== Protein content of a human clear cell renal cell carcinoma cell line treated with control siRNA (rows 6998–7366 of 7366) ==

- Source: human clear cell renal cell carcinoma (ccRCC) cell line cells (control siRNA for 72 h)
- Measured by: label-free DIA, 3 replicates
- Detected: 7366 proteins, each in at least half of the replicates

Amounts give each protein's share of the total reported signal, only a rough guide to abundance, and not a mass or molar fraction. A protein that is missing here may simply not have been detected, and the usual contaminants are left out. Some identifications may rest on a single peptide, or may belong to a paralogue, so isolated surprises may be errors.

Insulin-like growth factor-binding protein 6 (IGFBP6): 1.8 ppm; Caspase-2 (CASP2): 1.7 ppm; Band 4.1-like protein 5 (EPB41L5): 1.7 ppm; Actin-related protein 6 (ACTR6): 1.7 ppm; Mitogen-activated protein kinase kinase kinase 2 (MAP3K2): 1.7 ppm; Pleckstrin homology domain-containing family M member 1 (PLEKHM1): 1.7 ppm; Transcription initiation factor TFIID subunit 8 (TAF8): 1.7 ppm; AKT-interacting protein (AKTIP): 1.7 ppm.
Vacuolar protein sorting-associated protein 54 (VPS54): 1.7 ppm; Hsp90 co-chaperone Cdc37-like 1 (CDC37L1): 1.7 ppm; Trinucleotide repeat-containing gene 18 protein (TNRC18): 1.7 ppm; Ribonuclease 3 (DROSHA): 1.7 ppm; Tectonin beta-propeller repeat-containing protein 2 (TECPR2): 1.7 ppm; Synaptogyrin-3 (SYNGR3): 1.7 ppm; E2F-associated phosphoprotein (EAPP): 1.7 ppm; DNA topoisomerase 2-binding protein 1 (TOPBP1): 1.7 ppm.
Oxidoreductase NAD-binding domain-containing protein 1 (OXNAD1): 1.7 ppm; Tripartite motif-containing protein 46 (TRIM46): 1.7 ppm; Pleckstrin homology-like domain family B member 3 (PHLDB3): 1.7 ppm; Nuclear factor of activated T-cells, cytoplasmic 3 (NFATC3): 1.7 ppm; DENN domain-containing protein 1A (DENND1A): 1.7 ppm; Ras-related protein Rab-28 (RAB28): 1.7 ppm; Zinc transporter ZIP11 (SLC39A11): 1.7 ppm; WD repeat-containing protein 76 (WDR76): 1.7 ppm.
Transcription factor Sp2 (SP2): 1.6 ppm; CDAN1-interacting nuclease 1 (CDIN1): 1.6 ppm; Mitoferrin-2 (SLC25A28): 1.6 ppm; Mitogen-activated protein kinase kinase kinase 6 (MAP3K6): 1.6 ppm; Rho guanine nucleotide exchange factor TIAM1 (TIAM1): 1.6 ppm; GDNF-inducible zinc finger protein 1 (GZF1): 1.6 ppm; BTB/POZ domain-containing protein 10 (BTBD10): 1.6 ppm; Envoplakin (EVPL): 1.6 ppm.
INO80 complex subunit C (INO80C): 1.6 ppm; Kelch-like protein 20 (KLHL20): 1.6 ppm; Integrator complex subunit 15 (INTS15): 1.6 ppm; Phosphorylase b kinase regulatory subunit alpha, skeletal muscle isoform (PHKA1): 1.6 ppm; TBC1 domain family member 7 (TBC1D7): 1.6 ppm; Ceramide-1-phosphate transfer protein (CPTP): 1.6 ppm; Obscurin-like protein 1 (OBSL1): 1.6 ppm; Beta-1,4-galactosyltransferase 4 (B4GALT4): 1.6 ppm.
C-C motif chemokine 3 (CCL3/CCL3L1): 1.6 ppm; Rap guanine nucleotide exchange factor 1 (RAPGEF1): 1.6 ppm; Cyclic AMP-dependent transcription factor ATF-6 alpha (ATF6): 1.6 ppm; Carbohydrate sulfotransferase 3 (CHST3): 1.6 ppm; Thiamine transporter 1 (SLC19A2): 1.6 ppm; Inositol polyphosphate-5-phosphatase A (INPP5A): 1.6 ppm; S100P-binding protein (S100PBP): 1.6 ppm; Tetraspanin-31 (TSPAN31): 1.6 ppm.
Chondroitin sulfate N-acetylgalactosaminyltransferase 2 (CSGALNACT2): 1.6 ppm; Single-strand selective monofunctional uracil DNA glycosylase (SMUG1): 1.6 ppm; Vacuolar fusion protein MON1 homolog B (MON1B): 1.6 ppm; Elongator complex protein 4 (ELP4): 1.6 ppm; Forkhead box protein J3 (FOXJ3): 1.5 ppm; E3 ubiquitin-protein ligase TRIM22 (TRIM22): 1.5 ppm; Alpha-protein kinase 2 (ALPK2): 1.5 ppm; Bcl-2-like protein 12 (BCL2L12): 1.5 ppm.
Tetratricopeptide repeat protein 12 (TTC12): 1.5 ppm; Protein kintoun (DNAAF2): 1.5 ppm; Ubiquitin carboxyl-terminal hydrolase 30 (USP30): 1.5 ppm; Ras and Rab interactor 2 (RIN2): 1.5 ppm; Beta-2 adrenergic receptor (ADRB2): 1.5 ppm; Receptor expression-enhancing protein 6 (REEP6): 1.5 ppm; Putative fatty acid desaturase 2-like protein FADS2B (FADS2B): 1.5 ppm; CCR4-NOT transcription complex subunit 6 (CNOT6): 1.5 ppm.
GRB2-associated-binding protein 2 (GAB2): 1.5 ppm; Choline-phosphate cytidylyltransferase B (PCYT1B): 1.5 ppm; Putative pre-mRNA-splicing factor ATP-dependent RNA helicase DHX32 (DHX32): 1.5 ppm; Sodium-independent sulfate anion transporter (SLC26A11): 1.5 ppm; KICSTOR complex protein ITFG2 (ITFG2): 1.5 ppm; Peroxisome biogenesis factor 10 (PEX10): 1.5 ppm; Eukaryotic translation initiation factor 2-alpha kinase 1 (EIF2AK1): 1.5 ppm; Protein rogdi homolog (ROGDI): 1.5 ppm.
N(4)-(beta-N-acetylglucosaminyl)-L-asparaginase (AGA): 1.5 ppm; Dol-P-Man:Man(5)GlcNAc(2)-PP-Dol alpha-1,3-mannosyltransferase (ALG3): 1.5 ppm; Vasculin (GPBP1): 1.5 ppm; Selenide, water dikinase 2 (SEPHS2): 1.5 ppm; F-box/LRR-repeat protein 6 (FBXL6): 1.5 ppm; CWF19-like protein 2 (CWF19L2): 1.5 ppm; All trans-polyprenyl-diphosphate synthase PDSS2 (PDSS2): 1.5 ppm; Non-lysosomal glucosylceramidase (GBA2): 1.5 ppm.
ORC ubiquitin ligase 1 (OBI1): 1.5 ppm; WD and tetratricopeptide repeats protein 1 (WDTC1): 1.5 ppm; N6-Methyl-AMP deaminase (MAPDA): 1.5 ppm; Sterol regulatory element-binding protein 2 (SREBF2): 1.5 ppm; Inhibitor of Bruton tyrosine kinase (IBTK): 1.5 ppm; Small integral membrane protein 13 (SMIM13): 1.5 ppm; Sodium/hydrogen exchanger 7 (SLC9A7): 1.5 ppm; Coiled-coil domain-containing protein 71 (CCDC71): 1.5 ppm.
Serine/threonine-protein phosphatase 2A 55 kDa regulatory subunit B delta isoform (PPP2R2D): 1.5 ppm; Diacylglycerol kinase zeta (DGKZ): 1.5 ppm; Ubiquitin-ribosomal protein eL40 fusion protein (UBA52): 1.5 ppm; Ubiquitin-conjugating enzyme E2 E3 (UBE2E3): 1.5 ppm; RalBP1-associated Eps domain-containing protein 2 (REPS2/REPS1): 1.5 ppm; Ataxin-7 (ATXN7): 1.5 ppm; Zinc fingers and homeoboxes protein 2 (ZHX2): 1.5 ppm; Zinc finger protein ZFPM1 (ZFPM1): 1.5 ppm.
Sodium/bile acid cotransporter 7 (SLC10A7): 1.4 ppm; Epimerase family protein SDR39U1 (SDR39U1): 1.4 ppm; E3 ubiquitin-protein ligase RNF34 (RNF34): 1.4 ppm; tRNA methyltransferase 10 homolog A (TRMT10A): 1.4 ppm; E3 ubiquitin-protein ligase HECW1 (HECW1/HECW2): 1.4 ppm; Probable E3 ubiquitin-protein ligase HECTD4 (HECTD4): 1.4 ppm; Zinc finger protein 668 (ZNF668): 1.4 ppm; Centrosome and spindle pole-associated protein 1 (CSPP1): 1.4 ppm.
3-oxoacyl-[acyl-carrier-protein] reductase (CBR4): 1.4 ppm; Anaphase-promoting complex subunit 13 (ANAPC13): 1.4 ppm; Major facilitator superfamily domain-containing protein 6 (MFSD6): 1.4 ppm; Structure-specific endonuclease subunit MUS81 (MUS81): 1.4 ppm; Ankyrin repeat domain-containing protein 11 (ANKRD11): 1.4 ppm; Patatin-like phospholipase domain-containing protein 4 (PNPLA4): 1.4 ppm; Histone-lysine N-methyltransferase 2B (KMT2B): 1.4 ppm; General transcription factor IIH subunit 2-like protein (GTF2H2C): 1.4 ppm.
Cerebellar degeneration-related protein 2 (CDR2): 1.4 ppm; AP-4 complex accessory subunit RUSC2 (RUSC2): 1.4 ppm; DnaJ homolog subfamily C member 25 (DNAJC25): 1.4 ppm; Speckle-type POZ protein (SPOP): 1.4 ppm; GATA zinc finger domain-containing protein 1 (GATAD1): 1.4 ppm; Calcium and integrin-binding protein 1 (CIB1): 1.4 ppm; Protein angel homolog 1 (ANGEL1): 1.4 ppm; E3 ubiquitin-protein ligase Praja-1 (PJA1): 1.4 ppm.
Transport and Golgi organization protein 6 homolog (TANGO6): 1.4 ppm; 3 beta-hydroxysteroid dehydrogenase type 7 (HSD3B7): 1.4 ppm; Checkpoint protein HUS1 (HUS1): 1.4 ppm; Protein mono-ADP-ribosyltransferase PARP15 (PARP15): 1.4 ppm; tRNA-specific adenosine deaminase 2 (ADAT2): 1.4 ppm; Sodium/calcium exchanger 1 (SLC8A1): 1.4 ppm; Serine/threonine-protein kinase D1 (PRKD1): 1.4 ppm; Dolichyl pyrophosphate Man9GlcNAc2 alpha-1,3-glucosyltransferase (ALG6): 1.4 ppm.
Serine/threonine-protein phosphatase 2A regulatory subunit B'' subunit alpha (PPP2R3A): 1.4 ppm; Solute carrier family 25 member 44 (SLC25A44): 1.3 ppm; Collagen alpha-1(VI) chain (COL6A1): 1.3 ppm; Protein SLX4IP (SLX4IP): 1.3 ppm; Fanconi anemia core complex-associated protein 100 (FAAP100): 1.3 ppm; Polypeptide N-acetylgalactosaminyltransferase 10 (GALNT10): 1.3 ppm; Mitochondrial enolase superfamily member 1 (ENOSF1): 1.3 ppm; Zinc finger protein 330 (ZNF330): 1.3 ppm.
Suppressor of cytokine signaling 2 (SOCS2): 1.3 ppm; Glycerate kinase (GLYCTK): 1.3 ppm; F-box DNA helicase 1 (FBH1): 1.3 ppm; Phosphatidylinositol N-acetylglucosaminyltransferase subunit Q (PIGQ): 1.3 ppm; Phospholipid transfer protein C2CD2L (C2CD2L): 1.3 ppm; SIN3-HDAC complex-associated factor (SINHCAF): 1.3 ppm; Centromere protein U (CENPU): 1.3 ppm; G1/S-specific cyclin-E1 (CCNE1): 1.3 ppm.
ARL14 effector protein (ARL14EP): 1.3 ppm; Collagen alpha-2(VI) chain (COL6A2): 1.3 ppm; MAP kinase-activating death domain protein (MADD): 1.3 ppm; Protein IMPACT (IMPACT): 1.3 ppm; ATR-interacting protein (ATRIP): 1.3 ppm; Germ cell-less protein-like 1 (GMCL1): 1.3 ppm; Adiponectin receptor protein 1 (ADIPOR1): 1.3 ppm; 40-kDa huntingtin-associated protein (F8A1): 1.3 ppm.
AT-rich interactive domain-containing protein 3A (ARID3A): 1.3 ppm; Breast carcinoma-amplified sequence 4 (BCAS4): 1.3 ppm; DDB1- and CUL4-associated factor 10 (DCAF10): 1.3 ppm; Dystrophia myotonica WD repeat-containing protein (DMWD): 1.3 ppm; [Pyruvate dehydrogenase (acetyl-transferring)] kinase isozyme 3, mitochondrial (PDK3): 1.3 ppm; N-acetyltransferase ESCO2 (ESCO2): 1.3 ppm; E3 ubiquitin-protein ligase MIB2 (MIB2): 1.2 ppm; HAUS augmin-like complex subunit 2 (HAUS2): 1.2 ppm.
Nuclear receptor coactivator 7 (NCOA7): 1.2 ppm; Major facilitator superfamily domain-containing protein 8 (MFSD8): 1.2 ppm; Leucine-rich repeat protein 1 (LRR1): 1.2 ppm; TAF5-like RNA polymerase II p300/CBP-associated factor-associated factor 65 kDa subunit 5L (TAF5L): 1.2 ppm; Mitotic interactor and substrate of PLK1 (MISP): 1.2 ppm; Bromodomain-containing protein 9 (BRD9): 1.2 ppm; Phosphatidylinositol 3,4,5-trisphosphate-dependent Rac exchanger 1 protein (PREX1): 1.2 ppm; RNA-binding protein MEX3B (MEX3B/MEX3D): 1.2 ppm.
IQ motif and SEC7 domain-containing protein 2 (IQSEC2): 1.2 ppm; Rhomboid domain-containing protein 2 (RHBDD2): 1.2 ppm; PWWP domain-containing protein 2A (PWWP2A): 1.2 ppm; Phospholipid-transporting ATPase IC (ATP8B1): 1.2 ppm; Biogenesis of lysosome-related organelles complex 1 subunit 6 (BLOC1S6): 1.2 ppm; Rho-related BTB domain-containing protein 3 (RHOBTB3): 1.2 ppm; TBC1 domain family member 1 (TBC1D1): 1.2 ppm; 2-5A-dependent ribonuclease (RNASEL): 1.2 ppm.
Protein MTSS 2 (MTSS2): 1.2 ppm; Iron-sulfur cluster transfer protein NUBPL (NUBPL): 1.2 ppm; Islet amyloid polypeptide (IAPP): 1.2 ppm; Syntaxin-1A (STX1A): 1.2 ppm; Alpha-actinin-2 (ACTN2): 1.2 ppm; Glutaredoxin-2, mitochondrial (GLRX2): 1.1 ppm; Septin-5 (SEPTIN5): 1.1 ppm; E3 ubiquitin-protein ligase Topors (TOPORS): 1.1 ppm.
Polycomb group RING finger protein 6 (PCGF6): 1.1 ppm; Molybdenum cofactor sulfurase (MOCOS): 1.1 ppm; Store-operated calcium entry-associated regulatory factor (SARAF): 1.1 ppm; Glycine dehydrogenase (decarboxylating), mitochondrial (GLDC): 1.1 ppm; Serine protease FAM111B (FAM111B): 1.1 ppm; Protein unc-13 homolog B (UNC13B): 1.1 ppm; Sentrin-specific protease 6 (SENP6): 1.1 ppm; Centrobin (CNTROB): 1.1 ppm.
Beta-mannosidase (MANBA): 1.1 ppm; NEDD4-like E3 ubiquitin-protein ligase WWP1 (WWP1): 1.1 ppm; Granulocyte-macrophage colony-stimulating factor receptor subunit alpha (CSF2RA): 1.1 ppm; D-2-hydroxyglutarate dehydrogenase, mitochondrial (D2HGDH): 1.1 ppm; GON-4-like protein (GON4L/YY1AP1): 1.1 ppm; Insulin-like growth factor 1 receptor (IGF1R): 1.1 ppm; Protein-glucosylgalactosylhydroxylysine glucosidase (PGGHG): 1.1 ppm; Runt-related transcription factor 2 (RUNX2): 1.1 ppm.
Ankyrin repeat domain-containing protein 54 (ANKRD54): 1.1 ppm; Electron transfer flavoprotein regulatory factor 1 (ETFRF1): 1.1 ppm; N-chimaerin (CHN1): 1.1 ppm; Zinc finger homeobox protein 3 (ZFHX3): 1.1 ppm; Cilia- and flagella-associated protein 410 (CFAP410): 1.1 ppm; BCL-6 corepressor-like protein 1 (BCORL1): 1.1 ppm; Cytochrome b5 reductase 4 (CYB5R4): 1.1 ppm; Protein lin-9 homolog (LIN9): 1.1 ppm.
Phenazine biosynthesis-like domain-containing protein (PBLD): 1.1 ppm; BCL-6 corepressor (BCOR): 1.1 ppm; Transport and Golgi organization protein 2 homolog (TANGO2): 1 ppm; Serine/threonine-protein phosphatase 6 regulatory ankyrin repeat subunit B (ANKRD44): 1 ppm; Major facilitator superfamily domain-containing protein 3 (MFSD3): 1 ppm; Complexin-1 (CPLX1): 1 ppm; Inositol-trisphosphate 3-kinase C (ITPKC): 1 ppm; Lethal(3)malignant brain tumor-like protein 2 (L3MBTL2): 1 ppm.
Kelch-like protein 12 (KLHL12): 1 ppm; Intermembrane lipid transfer protein VPS13D (VPS13D): 1 ppm; ADP-ribosylation factor-like protein 10 (ARL10): 0.99 ppm; Heparanase (HPSE): 0.98 ppm; Solute carrier family 2, facilitated glucose transporter member 6 (SLC2A6): 0.98 ppm; Lysosomal cobalamin transport escort protein LMBD1 (LMBRD1): 0.97 ppm; Nucleotide sugar transporter SLC35D2 (SLC35D2): 0.97 ppm; Protein ABHD15 (ABHD15): 0.97 ppm.
Epidermal growth factor-like protein 7 (EGFL7): 0.96 ppm; Electrogenic sodium bicarbonate cotransporter 1 (SLC4A4): 0.96 ppm; Transcription factor MafK (MAFK): 0.96 ppm; CST complex subunit STN1 (STN1): 0.96 ppm; Cellular tumor antigen p53 (TP53): 0.95 ppm; Kinesin-like protein KIFC3 (KIFC3): 0.95 ppm; Sorting nexin-24 (SNX24): 0.95 ppm; ETS domain-containing protein Elk-3 (ELK3): 0.95 ppm.
Coiled-coil domain-containing protein R3HCC1L (R3HCC1L): 0.94 ppm; Membrane-associated guanylate kinase, WW and PDZ domain-containing protein 1 (MAGI1): 0.94 ppm; GAS2-like protein 3 (GAS2L3): 0.94 ppm; Serine/threonine-protein kinase Nek6 (NEK6): 0.94 ppm; Retinoic acid receptor RXR-alpha (RXRA/RXRB): 0.94 ppm; L-fucose kinase (FCSK): 0.93 ppm; Protein lin-52 homolog (LIN52): 0.92 ppm; Actin filament-associated protein 1-like 1 (AFAP1L1): 0.91 ppm.
Activated CDC42 kinase 1 (TNK2): 0.91 ppm; Rho guanine nucleotide exchange factor 26 (ARHGEF26): 0.91 ppm; Protein AF-10 (MLLT10): 0.9 ppm; Cell division cycle-associated protein 2 (CDCA2): 0.9 ppm; Zinc finger protein 507 (ZNF507): 0.9 ppm; 6-pyruvoyl tetrahydrobiopterin synthase (PTS): 0.9 ppm; Battenin (CLN3): 0.9 ppm; Nucleotide triphosphate diphosphatase NUDT15 (NUDT15): 0.9 ppm.
Tetratricopeptide repeat protein 33 (TTC33): 0.9 ppm; Proline-rich protein 3 (PRR3): 0.89 ppm; Large ribosomal subunit protein eL37 (RPL37): 0.89 ppm; ER lumen protein-retaining receptor 3 (KDELR3): 0.89 ppm; Protein C1orf43 (C1orf43): 0.88 ppm; Neurotrophin receptor-interacting factor homolog (ZNF274): 0.88 ppm; PDZ and LIM domain protein 4 (PDLIM4): 0.88 ppm; Regulatory factor X-associated protein (RFXAP): 0.88 ppm.
SS18-like protein 2 (SS18L2): 0.87 ppm; Exostosin-like 2 (EXTL2): 0.87 ppm; Zinc finger E-box-binding homeobox 1 (ZEB1): 0.86 ppm; Coronin-2B (CORO2B): 0.86 ppm; Transcription factor IIIB 90 kDa subunit (BRF1): 0.85 ppm; F-box only protein 44 (FBXO44): 0.85 ppm; Fanconi anemia group D2 protein (FANCD2): 0.85 ppm; Coiled-coil domain-containing protein 167 (CCDC167): 0.85 ppm.
Baculoviral IAP repeat-containing protein 5 (BIRC5): 0.84 ppm; Leucine-rich repeat-containing protein 42 (LRRC42): 0.84 ppm; Histone deacetylase complex subunit SAP30 (SAP30): 0.84 ppm; Kelch-like protein 36 (KLHL36): 0.83 ppm; Serologically defined colon cancer antigen 8 (SDCCAG8): 0.83 ppm; Serine/threonine-protein kinase ULK3 (ULK3): 0.82 ppm; High mobility group nucleosome-binding domain-containing protein 3 (HMGN3): 0.82 ppm; Male-specific lethal 1 homolog (MSL1): 0.82 ppm.
Ubiquitin carboxyl-terminal hydrolase 20 (USP20): 0.82 ppm; Mitochondrial import receptor subunit TOM7 homolog (TOMM7): 0.81 ppm; Intraflagellar transport protein 20 homolog (IFT20): 0.8 ppm; Regulator of G-protein signaling 19 (RGS19): 0.79 ppm; Target of rapamycin complex 2 subunit MAPKAP1 (MAPKAP1): 0.78 ppm; Ankyrin repeat domain-containing protein 7 (ANKRD7): 0.77 ppm; snRNA-activating protein complex subunit 4 (SNAPC4): 0.77 ppm; Zinc finger and BTB domain-containing protein 7B (ZBTB7B): 0.77 ppm.
Selenoprotein P (SELENOP): 0.76 ppm; Ubiquitin-conjugating enzyme E2 J2 (UBE2J2): 0.76 ppm; Cyclin-A2 (CCNA2): 0.75 ppm; Transcription initiation protein SPT3 homolog (SUPT3H): 0.75 ppm; NUAK family SNF1-like kinase 2 (NUAK2): 0.75 ppm; Kinesin-like protein KIF18A (KIF18A): 0.75 ppm; TGF-beta receptor type-1 (TGFBR1): 0.75 ppm; Lysosomal-trafficking regulator (LYST): 0.74 ppm.
Dynein heavy chain domain-containing protein 1 (DNHD1): 0.74 ppm; Spindlin-2A (SPIN2A/SPIN2B): 0.74 ppm; Protein BANP (BANP): 0.73 ppm; Protein transport protein Sec61 subunit alpha isoform 2 (SEC61A2): 0.73 ppm; Consortin (CNST): 0.72 ppm; Serine/threonine-protein kinase STK11 (STK11): 0.72 ppm; Golgi-associated plant pathogenesis-related protein 1 (GLIPR2): 0.72 ppm; Sterol regulatory element-binding protein 1 (SREBF1): 0.72 ppm.
N-acetylmuramoyl-L-alanine amidase (PGLYRP2): 0.69 ppm; Tetranectin (CLEC3B): 0.69 ppm; Hyccin 2 (HYCC2): 0.68 ppm; Adhesion G protein-coupled receptor B3 (ADGRB3): 0.68 ppm; Ubiquitin carboxyl-terminal hydrolase 1 (USP1): 0.67 ppm; Single-strand DNA endonuclease ASTE1 (ASTE1): 0.67 ppm; Secreted frizzled-related protein 1 (SFRP1): 0.67 ppm; FGGY carbohydrate kinase domain-containing protein (FGGY): 0.66 ppm.
Glucocorticoid modulatory element-binding protein 1 (GMEB1): 0.66 ppm; GRAM domain-containing protein 4 (GRAMD4): 0.65 ppm; Glutathione S-transferase Mu 4 (GSTM4): 0.65 ppm; Glycerol-3-phosphate acyltransferase 1, mitochondrial (GPAM): 0.64 ppm; Cytosolic arginine sensor for mTORC1 subunit 2 (CASTOR2): 0.63 ppm; Dehydrogenase/reductase SDR family member 2, mitochondrial (DHRS2): 0.62 ppm; Zinc transporter SLC39A7 (SLC39A7): 0.61 ppm; Protein FAM193A (FAM193A): 0.6 ppm.
Phospholipid-transporting ATPase IH (ATP11A): 0.59 ppm; V-set and transmembrane domain-containing protein 2-like protein (VSTM2L): 0.59 ppm; Peptidyl-prolyl cis-trans isomerase FKBP1B (FKBP1B): 0.59 ppm; RNA exonuclease 1 homolog (REXO1): 0.59 ppm; Small integral membrane protein 1 (SMIM1): 0.58 ppm; E3 ubiquitin-protein ligase RFWD3 (RFWD3): 0.58 ppm; Proline-serine-threonine phosphatase-interacting protein 2 (PSTPIP2): 0.58 ppm; SH3 domain-containing protein 19 (SH3D19): 0.58 ppm.
CST complex subunit TEN1 (TEN1): 0.57 ppm; Sperm-associated antigen 17 (SPAG17): 0.57 ppm; Forkhead box protein C1 (FOXC1): 0.57 ppm; Rho-related GTP-binding protein RhoQ (RHOQ): 0.53 ppm; Genetic suppressor element 1 (GSE1): 0.5 ppm; Coiled-coil domain-containing protein 32 (CCDC32): 0.5 ppm; tRNA-uridine aminocarboxypropyltransferase 1 (DTWD1): 0.5 ppm; Polyamine deacetylase HDAC10 (HDAC10): 0.49 ppm.
E3 ubiquitin-protein ligase rififylin (RFFL): 0.48 ppm; GPI alpha-1,4-mannosyltransferase I, catalytic subunit (PIGM): 0.47 ppm; KICSTOR complex protein kaptin (KPTN): 0.47 ppm; Ankyrin repeat and SOCS box protein 9 (ASB9): 0.45 ppm; Histone-lysine N-methyltransferase SUV39H2 (SUV39H2): 0.45 ppm; Cyclin-L2 (CCNL2): 0.44 ppm; D-aminoacyl-tRNA deacylase 2 (DTD2): 0.44 ppm; NTF2-related export protein 2 (NXT2): 0.43 ppm.
Neutral amino acid uniporter 4 (SLC36A4): 0.43 ppm; Protein phosphatase 1 regulatory subunit 16A (PPP1R16A): 0.43 ppm; Metal transporter CNNM2 (CNNM2): 0.4 ppm; NADH-ubiquinone oxidoreductase chain 4 (MT-ND4): 0.39 ppm; Ectoderm-neural cortex protein 1 (ENC1): 0.39 ppm; Serine/threonine-protein kinase 17B (STK17B): 0.37 ppm; SH2B adapter protein 1 (SH2B1): 0.37 ppm; Protein FAM50B (FAM50B): 0.37 ppm.
Pleckstrin homology domain-containing family B member 2 (PLEKHB2): 0.36 ppm; HMG domain-containing protein 4 (HMGXB4): 0.34 ppm; Centromere protein T (CENPT): 0.34 ppm; Steroid hormone receptor ERR1 (ESRRA): 0.34 ppm; NF-kappa-B inhibitor-like protein 1 (NFKBIL1): 0.34 ppm; Homeobox-containing protein 1 (HMBOX1): 0.32 ppm; E3 ubiquitin-protein ligase makorin-1 (MKRN1): 0.32 ppm; EEF1A lysine methyltransferase 2 (EEF1AKMT2): 0.31 ppm.
Protein DENND6A (DENND6A): 0.3 ppm; Taperin (TPRN): 0.3 ppm; SUN domain-containing ossification factor (SUCO): 0.3 ppm; UPF0606 protein KIAA1549L (KIAA1549L): 0.3 ppm; Zinc finger protein 444 (ZNF444): 0.29 ppm; Protein YAE1 homolog (YAE1): 0.29 ppm; Tetraspanin-1 (TSPAN1): 0.26 ppm; snRNA-activating protein complex subunit 1 (SNAPC1): 0.24 ppm.
Equilibrative nucleoside transporter 2 (SLC29A2): 0.22 ppm; Putative transmembrane protein INAFM2 (INAFM2): 0.21 ppm; Coiled-coil domain-containing protein 126 (CCDC126): 0.2 ppm; Zinc finger protein 92 homolog (ZFP92): 0.2 ppm; Pyridine nucleotide-disulfide oxidoreductase domain-containing protein 2 (PYROXD2): 0.19 ppm; Ankyrin repeat domain-containing protein 33B (ANKRD33B): 0.19 ppm; Transmembrane protein 127 (TMEM127): 0.17 ppm; UDP-N-acetylglucosamine transferase subunit ALG14 (ALG14): 0.16 ppm.
Sphingomyelin synthase-related protein 1 (SAMD8): 0.15 ppm.